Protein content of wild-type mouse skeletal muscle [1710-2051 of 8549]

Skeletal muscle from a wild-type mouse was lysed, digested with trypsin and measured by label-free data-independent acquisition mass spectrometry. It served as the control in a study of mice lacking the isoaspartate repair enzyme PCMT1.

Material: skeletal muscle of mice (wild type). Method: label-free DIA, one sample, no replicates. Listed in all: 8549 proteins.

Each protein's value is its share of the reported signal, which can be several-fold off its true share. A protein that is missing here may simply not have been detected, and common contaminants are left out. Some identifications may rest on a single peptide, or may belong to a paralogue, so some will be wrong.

| gene | protein id | abundance (ppm) |
| --- | --- | --- |
| Dglucy | Q8BH86 | 58 |
| Washc5 | Q8C2E7 | 57 |
| Dynlt1 | P51807 | 57 |
| Obscn | A2AAJ9 | 57 |
| Septin9 | Q80UG5 | 57 |
| Dcaf6 | Q9DC22 | 57 |
| Abcf1 | Q6P542 | 57 |
| Serping1 | P97290 | 57 |
| Ier3ip1 | Q9CR20 | 57 |
| Senp7 | Q8BUH8 | 57 |
| Cops3 | O88543 | 57 |
| Rab3gap1 | Q80UJ7 | 57 |
| Ddx21 | Q9JIK5 | 57 |
| Mapt | P10637 | 57 |
| Gna11 | P21278 | 57 |
| Rac1 | P63001 | 57 |
| Cul1 | Q9WTX6 | 57 |
| Tbc1d15 | Q9CXF4 | 57 |
| Mrps23 | Q8VE22 | 57 |
| Ptges3l | Q9D9A7 | 57 |
| Ykt6 | Q9CQW1 | 57 |
| Bcl10 | Q9Z0H7 | 56 |
| Mrpl2 | Q9D773 | 56 |
| Arpc1b | Q9WV32 | 56 |
| Rnf123 | Q5XPI3 | 56 |
| Timm8a1 | Q9WVA2 | 56 |
| Map1lc3a | Q91VR7 | 56 |
| Mmut | P16332 | 56 |
| Tsfm | Q9CZR8 | 56 |
| Napg | Q9CWZ7 | 56 |
| Pls3 | Q99K51 | 56 |
| Rab5c | P35278 | 56 |
| Pip5k1b | P70181 | 56 |
| Ints12 | Q9D168 | 56 |
| Igf2r | Q07113 | 56 |
| Adprh | P54923 | 56 |
| Wfs1 | P56695 | 56 |
| Dctn3 | Q9Z0Y1 | 56 |
| Plpp3 | Q99JY8 | 56 |
| Ucp1 | P12242 | 56 |
| Septin8 | Q8CHH9 | 56 |
| Btf3l4 | Q9CQH7 | 56 |
| Vta1 | Q9CR26 | 55 |
| Gfm2 | Q8R2Q4 | 55 |
| Cisd2 | Q9CQB5 | 55 |
| Mtap | Q9CQ65 | 55 |
| Med16 | Q6PGF3 | 55 |
| Tfam | P40630 | 55 |
| Ppm1a | P49443 | 55 |
| Eif2a | Q8BJW6 | 55 |
| Rnpep | Q8VCT3 | 55 |
| Prpf8 | Q99PV0 | 55 |
| Hmgcl | P38060 | 55 |
| H2bc21 | Q64524 | 55 |
| Commd4 | Q9CQ02 | 55 |
| Fhod1 | Q6P9Q4 | 55 |
| Twf2 | Q9Z0P5 | 55 |
| Eif1ax | Q8BMJ3 | 55 |
| Ruvbl1 | P60122 | 55 |
| Sncg | Q9Z0F7 | 55 |
| Acacb | E9Q4Z2 | 55 |
| Aox3 | G3X982 | 55 |
| Setd7 | Q8VHL1 | 55 |
| Snrpc | Q62241 | 55 |
| Hmox1 | P14901 | 54 |
| Mrpl13 | Q9D1P0 | 54 |
| Tsg101 | Q61187 | 54 |
| Tsn | Q62348 | 54 |
| Tomm40 | Q9QYA2 | 54 |
| Mrpl49 | Q9CQ40 | 54 |
| Vtn | P29788 | 54 |
| Maip1 | Q8BHE8 | 54 |
| Cfb | P04186 | 54 |
| Clu | Q06890 | 54 |
| Agtrap | Q9WVK0 | 54 |
| Hspb3 | Q9QZ57 | 54 |
| Mix23 | Q8R3Q6 | 54 |
| Marchf5 | Q3KNM2 | 54 |
| Mthfd2 | P18155 | 54 |
| Cav2 | Q9WVC3 | 54 |
| Inppl1 | Q6P549 | 54 |
| Arl8a | Q8VEH3 | 54 |
| Akap1 | O08715 | 54 |
| Myorg | Q69ZQ1 | 54 |
| Polr2d | Q9D7M8 | 54 |
| Ilf3 | Q9Z1X4 | 54 |
| Rnf146 | Q9CZW6 | 54 |
| Ncoa2 | Q61026 | 54 |
| Speg | Q62407 | 54 |
| Ankzf1 | Q80UU1 | 54 |
| Ugdh | O70475 | 54 |
| Nr2f6 | P43136 | 54 |
| Cdc34 | Q8CFI2 | 54 |
| Rcsd1 | Q3UZA1 | 54 |
| Bpgm | P15327 | 54 |
| Sae1 | Q9R1T2 | 54 |
| Mtres1 | Q9CQF4 | 54 |
| Por | P37040 | 53 |
| Dek | Q7TNV0 | 53 |
| Larp1 | Q6ZQ58 | 53 |
| Map2k2 | Q63932 | 53 |
| Epb41l3 | Q9WV92 | 53 |
| Vcpip1 | Q8CDG3 | 53 |
| Msra | Q9D6Y7 | 53 |
| Ociad1 | Q9CRD0 | 53 |
| Tnpo1 | Q8BFY9 | 53 |
| Rab12 | P35283 | 53 |
| Vamp5 | Q9Z2P8 | 53 |
| Trappc3 | O55013 | 53 |
| Palld | Q9ET54 | 53 |
| Brf2 | Q3UAW9 | 53 |
| Prmt5 | Q8CIG8 | 53 |
| Eif6 | O55135 | 53 |
| Urod | P70697 | 53 |
| Chchd4 | Q8VEA4 | 53 |
| Mrpl14 | Q9D1I6 | 53 |
| Myo1e | E9Q634 | 53 |
| Gadd45gip1 | Q9CR59 | 53 |
| Map2k4 | P47809 | 53 |
| Tmem161a | Q8VCA6 | 52 |
| Ephx2 | P34914 | 52 |
| Fcgrt | Q61559 | 52 |
| Gpcpd1 | Q8C0L9 | 52 |
| Carm1 | Q9WVG6 | 52 |
| Nop58 | Q6DFW4 | 52 |
| Pycr1 | Q922W5 | 52 |
| Lnpep | Q8C129 | 52 |
| Brap | Q99MP8 | 52 |
| Uba3 | Q8C878 | 52 |
| Actr10 | Q9QZB7 | 52 |
| Ppfia2 | Q8BSS9 | 52 |
| Tmem33 | Q9CR67 | 52 |
| Sf3a3 | Q9D554 | 52 |
| Fam162a | Q9D6U8 | 52 |
| Mylk3 | Q3UIZ8 | 52 |
| Snrpd1 | P62315 | 52 |
| Anpep | P97449 | 52 |
| Col1a2 | Q01149 | 52 |
| Fscn1 | Q61553 | 52 |
| Mterf2 | Q8BKY8 | 52 |
| Sacm1l | Q9EP69 | 52 |
| Rabggta | Q9JHK4 | 51 |
| Alg10b | Q3UGP8 | 51 |
| Timm8b | P62077 | 51 |
| Bcam | Q9R069 | 51 |
| Syngr2 | O55101 | 51 |
| Slc25a40 | Q8BGP6 | 51 |
| Vps4b | P46467 | 51 |
| Gpx7 | Q99LJ6 | 51 |
| Alad | P10518 | 51 |
| Cox7a2l | Q61387 | 51 |
| Arpc3 | Q9JM76 | 51 |
| Samhd1 | Q60710 | 51 |
| Lrp1 | Q91ZX7 | 51 |
| Arl1 | P61211 | 51 |
| Rbp1 | Q00915 | 51 |
| Ezr | P26040 | 51 |
| Hsd17b11 | Q9EQ06 | 51 |
| Srp68 | Q8BMA6 | 51 |
| Neu2 | Q9JMH3 | 51 |
| Etfrf1 | Q91V16 | 51 |
| Akr1e2 | Q9DCT1 | 51 |
| Plaat3 | Q8R3U1 | 51 |
| Atp2a2 | O55143 | 51 |
| Igbp1 | Q61249 | 51 |
| Cttn | Q60598 | 51 |
| Sgcb | P82349 | 51 |
| Cnp | P16330 | 51 |
| Gspt1 | Q8R050 | 51 |
| Pex19 | Q8VCI5 | 51 |
| Glg1 | Q61543 | 51 |
| Pcolce | Q61398 | 51 |
| Arhgef6 | Q8K4I3 | 51 |
| Trip12 | G5E870 | 51 |
| Ubl4a | P21126 | 51 |
| Acss1 | Q99NB1 | 51 |
| Lamb1 | P02469 | 51 |
| Qki | Q9QYS9 | 50 |
| Acot7 | Q91V12 | 50 |
| Ighg2b | P01867 | 50 |
| Snrnp70 | Q62376 | 50 |
| Scarb2 | O35114 | 50 |
| Nfs1 | Q9Z1J3 | 50 |
| Sf3a1 | Q8K4Z5 | 50 |
| Serhl | Q9EPB5 | 50 |
| Cdc37 | Q61081 | 50 |
| Usp47 | Q8BY87 | 50 |
| Sbk2 | P0C5K1 | 50 |
| Vps26a | P40336 | 50 |
| Agt | P11859 | 50 |
| Prorsd1 | Q9D820 | 50 |
| Hyou1 | Q9JKR6 | 50 |
| Timm10 | P62073 | 50 |
| Ppp1cc | P63087 | 50 |
| Ttn | A2ASS6 | 50 |
| Ufsp2 | Q99K23 | 50 |
| Aldh7a1 | Q9DBF1 | 50 |
| Ephx1 | Q9D379 | 50 |
| Dazap1 | Q9JII5 | 50 |
| Adprhl1 | Q8BGK2 | 50 |
| Preb | Q9WUQ2 | 50 |
| Cd200 | O54901 | 49 |
| Tpd52 | Q62393 | 49 |
| Ecsit | Q9QZH6 | 49 |
| Mrps33 | Q9D2R8 | 49 |
| Pcyox1 | Q9CQF9 | 49 |
| Aldh1a2 | Q62148 | 49 |
| Mrpl39 | Q9JKF7 | 49 |
| Snx6 | Q6P8X1 | 49 |
| Emc2 | Q9CRD2 | 49 |
| Anks1a | P59672 | 49 |
| Dnajc19 | Q9CQV7 | 49 |
| Eif2b4 | Q61749 | 49 |
| Sync | Q9EPM5 | 49 |
| Rab1b | Q9D1G1 | 49 |
| Itsn1 | Q9Z0R4 | 49 |
| Mrpl41 | Q9CQN7 | 49 |
| Pop5 | Q9DB28 | 49 |
| Acly | Q91V92 | 49 |
| Gimap4 | Q99JY3 | 49 |
| Mvp | Q9EQK5 | 49 |
| Ppp6r3 | Q922D4 | 49 |
| Mrpl19 | Q9D338 | 49 |
| Acox1 | Q9R0H0 | 49 |
| Sirt2 | Q8VDQ8 | 49 |
| Parp3 | Q3ULW8 | 49 |
| Folr2 | Q05685 | 49 |
| Knl1 | Q66JQ7 | 49 |
| Gfus | P23591 | 49 |
| Rps23 | P62267 | 49 |
| Rasa4 | Q6PFQ7 | 49 |
| Ubap2 | Q91VX2 | 49 |
| Trnt1 | Q8K1J6 | 49 |
| Esrra | O08580 | 49 |
| Pc | Q05920 | 49 |
| Secisbp2l | Q6A098 | 49 |
| Ptp4a2 | O70274 | 49 |
| Bckdk | O55028 | 48 |
| Hnrnpf | Q9Z2X1 | 48 |
| Abhd16a | Q9Z1Q2 | 48 |
| Plrg1 | Q922V4 | 48 |
| Elmod2 | Q8BGF6 | 48 |
| Nudt9 | Q8BVU5 | 48 |
| Sf3b1 | Q99NB9 | 48 |
| Jagn1 | Q5XKN4 | 48 |
| Borcs5 | Q9D920 | 48 |
| Edc4 | Q3UJB9 | 48 |
| Mrpl21 | Q9D1N9 | 48 |
| Nek9 | Q8K1R7 | 48 |
| Nudt21 | Q9CQF3 | 48 |
| Mrpl15 | Q9CPR5 | 48 |
| Mtm1 | Q9Z2C5 | 48 |
| Gls | D3Z7P3 | 48 |
| Lactb2 | Q99KR3 | 48 |
| Ppp1r1a | Q9ERT9 | 48 |
| Rspry1 | Q8BVR6 | 48 |
| Nrap | Q80XB4 | 48 |
| Mrpl50 | Q8VDT9 | 48 |
| Sqstm1 | Q64337 | 48 |
| Elp1 | Q7TT37 | 47 |
| Gsdma | Q9EST1 | 47 |
| Tnfaip8l2 | Q9D8Y7 | 47 |
| Ago3 | Q8CJF9 | 47 |
| Slc16a1 | P53986 | 47 |
| Pfdn5 | Q9WU28 | 47 |
| Eif2s3x | Q9Z0N1 | 47 |
| Ccdc47 | Q9D024 | 47 |
| Prkaca | P05132 | 47 |
| Clta | O08585 | 47 |
| Stk24 | Q99KH8 | 47 |
| Mrpl28 | Q9D1B9 | 47 |
| Arf6 | P62331 | 47 |
| Ly6a | P05533 | 47 |
| Dhrs7b | Q99J47 | 47 |
| Cbr2 | P08074 | 47 |
| Cyb5b | Q9CQX2 | 47 |
| Tcap | O70548 | 47 |
| Hdhd5 | Q91WM2 | 47 |
| Snrpa | Q62189 | 47 |
| Popdc2 | Q9ES82 | 47 |
| Ccdc43 | Q9CR29 | 47 |
| Ppp6c | Q9CQR6 | 47 |
| Ttll12 | Q3UDE2 | 47 |
| Rad18 | Q9QXK2 | 47 |
| Prkcq | Q02111 | 47 |
| Ctbp2 | P56546 | 47 |
| Mrpl46 | Q9EQI8 | 46 |
| Srp19 | Q9D7A6 | 46 |
| Alkbh3 | Q8K1E6 | 46 |
| Marveld2 | Q3UZP0 | 46 |
| Pdlim1 | O70400 | 46 |
| Khdrbs1 | Q60749 | 46 |
| Brcc3 | P46737 | 46 |
| Ubxn6 | Q99PL6 | 46 |
| Dyrk1b | Q9Z188 | 46 |
| Synj2bp | Q9D6K5 | 46 |
| Naa25 | Q8BWZ3 | 46 |
| Mrpl18 | Q9CQL5 | 46 |
| Rcc1 | Q8VE37 | 46 |
| Enoph1 | Q8BGB7 | 46 |
| Ubqln4 | Q99NB8 | 46 |
| Mff | Q6PCP5 | 46 |
| Lims2 | Q91XD2 | 46 |
| Slmap | Q3URD3 | 46 |
| Nck1 | Q99M51 | 46 |
| Tomm6 | Q9CQN3 | 46 |
| Cpne3 | Q8BT60 | 46 |
| Mtmr2 | Q9Z2D1 | 46 |
| Abcc10 | Q8R4P9 | 46 |
| Abat | P61922 | 46 |
| Sntb1 | Q99L88 | 46 |
| RtcA | Q9D7H3 | 46 |
| Islr | Q6GU68 | 45 |
| Iba57 | Q8CAK1 | 45 |
| Tbcb | Q9D1E6 | 45 |
| Kin | Q8K339 | 45 |
| Huwe1 | Q7TMY8 | 45 |
| H2-Ab1 | P14483 | 45 |
| Enpp4 | Q8BTJ4 | 45 |
| Hcfc1 | Q61191 | 45 |
| Selenof | Q9ERR7 | 45 |
| Slc12a2 | P55012 | 45 |
| Atp6v0d1 | P51863 | 45 |
| Rexo2 | Q9D8S4 | 45 |
| Slc7a2 | P18581 | 45 |
| Txndc15 | Q6P6J9 | 45 |
| Pals2 | Q9JLB0 | 45 |
| Cbx1 | P83917 | 45 |
| Slc1a5 | P51912 | 45 |
| Stoml2 | Q99JB2 | 45 |
| Apip | Q9WVQ5 | 45 |
| Mocs2 | Q9Z223 | 45 |
| Arhgap1 | Q5FWK3 | 45 |
| Srrm1 | Q52KI8 | 45 |
| Xirp1 | O70373 | 45 |
| Smc6 | Q924W5 | 45 |
| Snx5 | Q9D8U8 | 45 |
| Fkbp9 | Q9Z247 | 45 |
| Ncald | Q91X97 | 44 |
| Eps15l1 | Q60902 | 44 |
| Xpo4 | Q9ESJ0 | 44 |
| Timm23 | Q9WTQ8 | 44 |